# CAR 14:1;OH

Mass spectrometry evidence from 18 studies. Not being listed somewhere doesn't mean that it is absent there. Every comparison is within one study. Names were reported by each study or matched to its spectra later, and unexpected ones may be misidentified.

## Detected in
* blood plasma (Homo sapiens); 3 studies
* blood serum (Homo sapiens); 2 studies
* liver (Mus musculus); 2 studies
* blood serum (Bos taurus); 1 study
* larva (Danio rerio); 1 study
* urine (Homo sapiens); 1 study
* cerebrospinal fluid (Homo sapiens); 1 study
* induced pluripotent stem cells (Homo sapiens); 1 study
* pluripotent stem cells (Homo sapiens); 1 study
* definitive endoderm (Homo sapiens); 1 study
* anterior foregut endoderm (Homo sapiens); 1 study
* lung progenitor cells (Homo sapiens); 1 study
* left ventricle (Homo sapiens); 1 study
* intestinal epithelial cells (Mus musculus); 1 study
* heart (Mus musculus); 1 study
* kidney (Mus musculus); 1 study
* lung (Mus musculus); 1 study
* blood serum (Oncorhynchus mykiss); 1 study
* blood serum (Rattus norvegicus); 1 study

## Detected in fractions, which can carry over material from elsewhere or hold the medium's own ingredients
* heart interstitial fluid, interstitial fluid (Mus musculus); 1 study
* kidney interstitial fluid, interstitial fluid (Mus musculus); 1 study
* liver interstitial fluid, interstitial fluid (Mus musculus); 1 study
* lung interstitial fluid, interstitial fluid (Mus musculus); 1 study

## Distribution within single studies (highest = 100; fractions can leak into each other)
* Mus musculus: heart 100, lung 34, kidney 9, liver 7
* Mus musculus: heart interstitial fluid interstitial fluid 100, kidney interstitial fluid interstitial fluid 74, liver interstitial fluid interstitial fluid 39, lung interstitial fluid interstitial fluid 14

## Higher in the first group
* immediately after 90-minute run vs before run — plasma of young adult volunteers — 2.9-fold (n=19)
* 60 min after 90-minute run vs before run — plasma of young adult volunteers — 2.3-fold (n=19)
* Dars2 knockout vs control, both Dars2 fl/fl mice given tamoxifen — intestinal epithelial cells from the proximal small intestine of adult Dars2 fl/fl mice — 2.2-fold (n=8)
* ndufs2-/- vs wild type — whole 7-day-old zebrafish larvae — 3.4-fold (n=3)
* dnPI3K transgene (homozygous) vs non-transgenic, females — ventricles of approximately 20-week-old female FVB/N mice — 2.6-fold (n=11)
* dnPI3K transgene (heterozygous) vs non-transgenic, females — ventricles of approximately 20-week-old female FVB/N mice — 2.9-fold (n=10)
* dnPI3K transgene (homozygous) vs non-transgenic, males — ventricles of approximately 20-week-old male FVB/N mice — 4.2-fold (n=7)
* dnPI3K transgene (heterozygous) vs non-transgenic, males — ventricles of approximately 20-week-old male FVB/N mice — 5-fold (n=10)

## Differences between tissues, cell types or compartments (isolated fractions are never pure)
* kidney vs heart — Mus musculus — 16-fold lower (n=8)
* kidney vs heart interstitial fluid — Mus musculus interstitial fluid — 1.7-fold lower (n=8)
* liver vs heart — Mus musculus — 17-fold lower (n=8)
* liver vs heart interstitial fluid — Mus musculus interstitial fluid — 3.7-fold lower (n=8)
* lung vs heart — Mus musculus — 2.8-fold lower (n=7)
* lung vs heart interstitial fluid — Mus musculus interstitial fluid — 5-fold lower (n=8)